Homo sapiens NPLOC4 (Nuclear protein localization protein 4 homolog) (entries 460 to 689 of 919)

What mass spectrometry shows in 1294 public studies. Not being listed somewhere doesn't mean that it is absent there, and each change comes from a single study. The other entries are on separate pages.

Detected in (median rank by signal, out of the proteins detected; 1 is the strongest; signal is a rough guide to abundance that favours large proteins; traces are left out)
  anterior lens capsule; rank 1600 of 5500 (1 study)
  THP-1 cells (Homo sapiens with Mycobacterium marinum); rank 1200 of 3100 (1 study)
  ileum; rank 1300 of 3500 (1 study)
  peripheral blood leukemia cells; rank 1700 of 5600 (3 studies, 1100 to 2000)
  cardiac fibroblasts; rank 1300 of 3200 (2 studies, 1200 to 1300)
  HFF-1 cells; rank 1500 of 4700 (4 studies, 960 to 2000)
  gingival fibroblasts (Homo sapiens with Human alphaherpesvirus 1); rank 1600 of 5200 (1 study)
  lung tumor; rank 1500 of 4700 (5 studies, 750 to 1900)
  intermediate monocytes; rank 1400 of 4100 (1 study)
  Flp-In T-REx 293 cells; rank 2000 of 8300 (1 study)
  RERF-LC-KJ cells; rank 1300 of 3300 (1 study)
  bronchial epithelial cells; rank 1500 of 4600 (2 studies, 1000 to 2000)
  AsPC-1 cells; rank 1600 of 5300 (2 studies, 1600 to 1700)
  786-O cells; rank 1000 of 2200 (1 study)
  lung; rank 1500 of 4700 (7 studies, 1100 to 2600)
  iPSC-derived neurons; rank 1800 of 6800 (6 studies, 1600 to 2100)
  perirhinal cortex; rank 1600 of 4900 (1 study)
  HMEC-1 cells; rank 1300 of 3300 (1 study)
  OE33 cells; rank 1500 of 4600 (2 studies, 1400 to 1600)
  OCI-AML3 cells; rank 1600 of 5100 (2 studies, 1600 to 1700)
  hTERT-BJ-5ta fibroblasts; rank 1100 of 2300 (1 study)
  N/TERT-1 keratinocytes; rank 1900 of 6900 (1 study)
  LS1034 cells; rank 2000 of 7900 (1 study)
  pluripotent stem cells; rank 1700 of 5600 (1 study)
  iPSC-derived midbrain dopaminergic neurons; rank 1900 of 6800 (2 studies, 1800 to 1900)
  HD-MB03 cells; rank 1500 of 4300 (2 studies, 1000 to 2000)
  skin organoid epidermis; rank 1900 of 7100 (1 study)
  endothelial colony forming cells; rank 2100 of 8300 (1 study)
  Caco-2 cells; rank 1600 of 5200 (5 studies, 1200 to 2300)
  brain; rank 1600 of 5100 (3 studies, 1100 to 2600)
  MelJuSo cells; rank 1600 of 5000 (2 studies, 1200 to 2100)
  IGROV1 cells; rank 1600 of 5200 (1 study)
  limbal epithelial stem cells; rank 1500 of 4100 (1 study)
  esophagus; rank 1800 of 5900 (2 studies, 1700 to 1900)
  Caki-1 cells; rank 1100 of 2200 (3 studies, 760 to 1200)
  pancreatic cancer cells; rank 1800 of 6300 (3 studies, 1100 to 2400)
  PLB-985 cells; rank 1800 of 5900 (1 study)
  KYSE-270 cells; rank 2100 of 8300 (1 study)
  tumor-associated macrophages; rank 1600 of 4700 (2 studies, 1100 to 2100)
  brown adipocytes; rank 1300 of 3100 (1 study)
  293T cells; rank 1700 of 5400 (2 studies, 1600 to 1800)
  NUGC cells; rank 1100 of 2200 (1 study)
  interventricular septum; rank 1700 of 5400 (1 study)
  THP-1 macrophages; rank 1600 of 4800 (8 studies, middle half 1400 to 1700)
  BE(2)-C cells; rank 1700 of 5400 (2 studies, 1400 to 2100)
  trophoblast stem cells; rank 1700 of 5200 (2 studies, 1100 to 2300)
  KM12C cells; rank 1900 of 6800 (1 study)
  HBLAK cells; rank 1200 of 2400 (1 study)
  iPSC-derived astrocytes; rank 1900 of 6800 (4 studies, 1200 to 2800)
  NCI-H660 cells; rank 2300 of 9500 (1 study)
  patient-derived tumoroids; rank 1900 of 6600 (1 study)
  hCMEC/D3 cells; rank 1700 of 5500 (2 studies, 1700 to 1800)
  Huh7 xenograft tumor (Homo sapiens with Mus musculus); rank 1600 of 4400 (1 study)
  EOL-1 cells; rank 1800 of 5900 (1 study)
  EBC-1 cells; rank 1700 of 5000 (2 studies, 1400 to 1900)
  pancreas; rank 1600 of 4500 (5 studies, 1400 to 2700)
  LM3 cells; rank 1700 of 5300 (1 study)
  CD4+ CAR-T cells; rank 1700 of 5100 (1 study)
  trophectoderm stem cells; rank 1300 of 3000 (1 study)
  gingival crevicular fluid (Homo sapiens with microbial community); rank 1200 of 2500 (1 study)
  kidney cortex; rank 1600 of 4600 (2 studies, 1300 to 1900)
  NUGC-4 cells; rank 1100 of 2300 (1 study)
  H4 neuroglioma cells; rank 1400 of 3500 (1 study)
  neurons; rank 1800 of 5800 (1 study)
  HBEC3-KT cells; rank 1600 of 4600 (1 study)
  frontal cortex; rank 1500 of 4100 (3 studies, 940 to 2000)
  451Lu cells; rank 1500 of 4000 (1 study)
  RS4;11 cells; rank 1800 of 5800 (1 study)
  iPSC-derived cortical neurons; rank 1800 of 5500 (2 studies, 850 to 2700)
  T cells; rank 1500 of 3900 (6 studies, 1300 to 2000)
  WI-38 cells; rank 1200 of 2500 (1 study)
  MKL-1 cells (Homo sapiens with Merkel cell polyomavirus); rank 1500 of 3900 (1 study)
  double-positive cells; rank 1800 of 5800 (1 study)
  U1 cells (Homo sapiens with Human immunodeficiency virus 1); rank 1900 of 6400 (1 study)
  MDA-MB-415 cells; rank 1500 of 4000 (1 study)
  blastocyst; rank 1800 of 5800 (1 study)
  epidermis of skin equivalent; rank 1500 of 3700 (1 study)
  OMM2.5 cells; rank 1400 of 3400 (1 study)
  pancreatic β-like cell spheroids; rank 1200 of 2400 (1 study)
  monocyte-derived macrophages; rank 1700 of 5000 (8 studies, middle half 1400 to 2000)
  craniopharyngioma; rank 1500 of 3600 (1 study)
  white matter; rank 1700 of 4700 (2 studies, 1600 to 1700)
  skeletal muscle; rank 1200 of 2400 (12 studies, middle half 1100 to 1500)
  prostate cancer organoids; rank 2100 of 7100 (1 study)
  MCF10A cells; rank 1800 of 5600 (9 studies, middle half 1400 to 1900)
  iPSC-derived macrophages; rank 1700 of 4500 (4 studies, 1300 to 1700)
  AMO-1 cells; rank 1600 of 3900 (2 studies, 1500 to 1600)
  prostate cancer cells; rank 2300 of 8400 (2 studies, 2000 to 2500)
  ovarian carcinoma; rank 1600 of 4400 (1 study)
  MEG-01 cells; rank 2100 of 7300 (2 studies, 1500 to 2700)
  hippocampal graft (Homo sapiens with Mus musculus); rank 2200 of 7600 (1 study)
  mobilized peripheral blood CD34+ cells; rank 2300 of 8300 (1 study)
  cerebellar cortex; rank 960 of 1500 (1 study)
  ME-1 cells; rank 1900 of 5800 (1 study)
  143B cells; rank 1700 of 4500 (1 study)
  H4 cells; rank 1800 of 5100 (1 study)
  LOUCY cells; rank 1500 of 3600 (1 study)
  pluripotent stem cell-derived neurons; rank 1600 of 4100 (1 study)
  SUIT-2.028 cells; rank 1100 of 1700 (1 study)
  telencephalic organoids; rank 1900 of 5900 (1 study)
  SW1463 cells; rank 2300 of 8600 (1 study)
  AML cells; rank 1900 of 5800 (4 studies, 1500 to 2500)
  CHME3 cells; rank 1600 of 3800 (1 study)
  SW480 and SW620 cells; rank 1500 of 3700 (1 study)
  LS174T cells; rank 1700 of 4700 (2 studies, 1200 to 2300)
  skeletal muscle fibers; rank 1300 of 2400 (3 studies, 960 to 1400)
  DKFZ-BT40 cells; rank 1900 of 5600 (1 study)
  aortic valve; rank 1600 of 3800 (1 study)
  HPNE cells; rank 1800 of 4900 (1 study)
  epidermis; rank 1200 of 2200 (2 studies)
  olfactory neuroepithelial cells; rank 1400 of 2900 (1 study)
  adipose tissue mast cells; rank 1400 of 3000 (1 study)
  HPAC cells; rank 1300 of 2400 (3 studies, 1200 to 1400)
  adipose-derived stem cells; rank 1400 of 3100 (1 study)
  IMR-90 cells; rank 2200 of 7500 (1 study)
  SiHa cells (Homo sapiens with Human papillomavirus type 16); rank 1600 of 3900 (1 study)
  iris; rank 1400 of 2800 (1 study)
  paraganglioma; rank 1500 of 3500 (1 study)
  subcutaneous adipose tissue; rank 1800 of 4800 (2 studies, 1700 to 1900)
  nasal epithelium ALI culture; rank 1700 of 4300 (1 study)
  SK-N-BE(2)-C cells; rank 1800 of 4700 (1 study)
  nasal epithelium ALI culture (Homo sapiens with Severe acute respiratory syndrome coronavirus 2); rank 1700 of 4300 (1 study)
  MKN cells; rank 1200 of 2200 (1 study)
  THP-1 cells; rank 1800 of 4600 (18 studies, middle half 1400 to 2000)
  SK-N-BE(2) cells; rank 2100 of 6600 (2 studies, 1500 to 2700)
  skin mast cells; rank 1400 of 2900 (1 study)
  differentiated neural progenitor cells; rank 2000 of 5900 (1 study)
  acute myeloid leukemia cells; rank 1700 of 4300 (1 study)
  placenta; rank 1000 of 1600 (1 study)
  LUHMES cells; rank 1800 of 4700 (2 studies, 1000 to 2600)
  CHLA-266 cells; rank 1400 of 2700 (1 study)
  peripheral blood AML blasts; rank 2000 of 5500 (1 study)
  22Rv1 cells; rank 1900 of 5100 (9 studies, middle half 1400 to 2300)
  neutrophils; rank 1500 of 3100 (4 studies, 750 to 1900)
  AGS cells; rank 1900 of 5300 (3 studies, 1700 to 2000)
  DLD-1 cells; rank 1600 of 3800 (9 studies, middle half 1400 to 1800)
  Huh7 cells (Homo sapiens with Severe acute respiratory syndrome coronavirus 2); rank 2000 of 5900 (2 studies, 1900 to 2200)
  skin tumor; rank 2100 of 6500 (1 study)
  iPSC-derived dopaminergic neurons; rank 2500 of 8800 (1 study)
  germinal vesicle oocytes; rank 2100 of 6000 (1 study)
  dentate gyrus; rank 1900 of 4900 (1 study)
  right atrial appendage; rank 1700 of 3900 (1 study)
  SUIT-2 cells; rank 1300 of 2300 (2 studies, 1100 to 1500)
  H1688 cells; rank 1300 of 2200 (1 study)
  prostate; rank 1800 of 4700 (2 studies, 1400 to 2300)
  prostate tumor xenograft; rank 1000 of 1500 (1 study)
  PL45 cells; rank 1400 of 2500 (1 study)
  KM12 cells; rank 2000 of 5500 (2 studies, 1800 to 2300)
  Capan-2 cells; rank 1600 of 3600 (2 studies, 1300 to 1900)
  foreskin fibroblasts; rank 1500 of 3000 (3 studies, 1200 to 1700)
  KURAMOCHI cells; rank 1900 of 5100 (1 study)
  THP-1 cells (Homo sapiens with Semliki Forest virus); rank 1900 of 4900 (1 study)
  regulatory T cells; rank 1500 of 3100 (1 study)
  CFPAC-1 cells; rank 1200 of 2100 (1 study)
  intestinal organoid monolayers (Homo sapiens with microbial community); rank 2200 of 6300 (1 study)
  Hs 766T cells; rank 1300 of 2400 (2 studies, 1200 to 1500)
  MV4-11 cells; rank 2300 of 6700 (5 studies, 2000 to 3100)
  conventional CD4+ T cells; rank 1500 of 3000 (1 study)
  KM12SM cells; rank 2300 of 6700 (1 study)
  LNCaP-abl cells; rank 1200 of 1900 (1 study)
  tumor interstitial fluid; rank 1300 of 2200 (1 study)
  HSMM-C3 cells; rank 1800 of 4100 (1 study)
  blood neutrophils; rank 1700 of 3800 (7 studies, 1100 to 2000)
  hepatocytes; rank 1800 of 4100 (7 studies, 1500 to 2300)
  PC-3 and PC-3M cells; rank 1400 of 2600 (1 study)
  VCaP cells; rank 2200 of 6300 (2 studies, 2100 to 2300)
  kidney; rank 1800 of 3900 (5 studies, 1300 to 2000)
  hepatic progenitor cells; rank 1600 of 3400 (1 study)
  ALL-SIL cells; rank 1600 of 3300 (1 study)
  MKN45 cells; rank 1400 of 2400 (1 study)
  colorectal tumor; rank 2000 of 5100 (4 studies, 1800 to 2600)
  liver; rank 2000 of 4700 (19 studies, middle half 1600 to 2300)
  thoracic aorta; rank 2300 of 6800 (1 study)
  KARPAS-45 cells; rank 1600 of 3400 (1 study)
  OMM2.3 cells; rank 1600 of 3300 (1 study)
  WaGa cells (Homo sapiens with Merkel cell polyomavirus); rank 1800 of 4200 (1 study)
  SUP-T1 cells; rank 1600 of 3100 (1 study)
  esophageal epithelium; rank 1400 of 2500 (1 study)
  RH36 cells; rank 1900 of 4300 (1 study)
  BT12 cells; rank 1400 of 2400 (1 study)
  hepatocyte-like cells; rank 1600 of 3300 (1 study)
  RT-112 cells; rank 1500 of 2600 (1 study)
  thymus; rank 1600 of 3100 (1 study)
  skin; rank 1700 of 3600 (8 studies, middle half 1600 to 2200)
  heart; rank 1900 of 4200 (3 studies, 1300 to 2100)
  blood; rank 1700 of 3400 (1 study)
  JJN-3 cells; rank 2700 of 8400 (1 study)
  SU-DIPGXIII cells; rank 1500 of 2600 (1 study)
  olfactory bulb; rank 1500 of 2700 (1 study)
  entorhinal cortex; rank 2000 of 4800 (1 study)
  melanoma; rank 2500 of 7300 (3 studies, 610 to 2600)
  HPAF-II cells; rank 1800 of 3800 (2 studies, 1600 to 2000)
  jejunal enterocytes; rank 2300 of 6200 (1 study)
  myocardium; rank 1600 of 2800 (1 study)
  Patu-T cells; rank 1600 of 2800 (1 study)
  H226 cells; rank 1700 of 3100 (1 study)
  RMG-1 cells; rank 1500 of 2500 (1 study)
  circulating osteoprogenitor cells; rank 1600 of 2900 (1 study)
  NCI-H292 cells; rank 1300 of 2000 (1 study)
  iPSC-derived midbrain progenitor cells; rank 2400 of 6700 (1 study)
  SQ20B cells; rank 1700 of 3200 (1 study)
  macrophages; rank 1800 of 3600 (2 studies, 1400 to 2200)
  liver metastasis; rank 2500 of 7000 (1 study)
  3D bone model; rank 1700 of 3300 (1 study)
  kidney organoids; rank 1900 of 3800 (2 studies, 1800 to 2000)
  HSB-2 cells; rank 1700 of 3300 (1 study)
  CCRF-CEM cells; rank 1800 of 3600 (1 study)
  trigeminal ganglion; rank 1400 of 2300 (1 study)
  breast cell lines; rank 1500 of 2300 (1 study)
  sputum; rank 1400 of 2200 (2 studies, 1200 to 1600)
  OE19 cells; rank 1700 of 3200 (1 study)
  C1R cells; rank 1400 of 2200 (1 study)
  H1792 cells; rank 1600 of 2900 (1 study)
  high-grade glioma; rank 1800 of 3500 (2 studies, 1400 to 2100)
  SEM cells; rank 2800 of 8100 (1 study)
  PEER cells; rank 1800 of 3400 (1 study)
  CD8+ T cell clones; rank 1600 of 2800 (1 study)
  RPTEC/TERT1 cells; rank 1800 of 3300 (2 studies, 1200 to 2300)
  AML blasts; rank 2400 of 5800 (2 studies, 980 to 3700)
  internal thoracic artery endothelial cells; rank 1700 of 3000 (1 study)
  endometrium; rank 2000 of 4000 (1 study)
  diffuse intrinsic pontine glioma cells; rank 1600 of 2600 (1 study)
  HepaRG cells; rank 1500 of 2400 (1 study)
  breast tumor; rank 2100 of 4400 (6 studies, 1100 to 2200)
  iPS cells; rank 1900 of 3800 (4 studies, 1800 to 2100)
  pancreatic tumor epithelium; rank 1800 of 3200 (1 study)
  tear fluid; rank 1800 of 3100 (3 studies, 1200 to 1800)
  primary hepatocytes; rank 2300 of 5400 (2 studies, 2200 to 2400)
  MDA-MB-435 cells; rank 1400 of 2000 (1 study)
  P12-ICHIKAWA cells; rank 1800 of 3300 (1 study)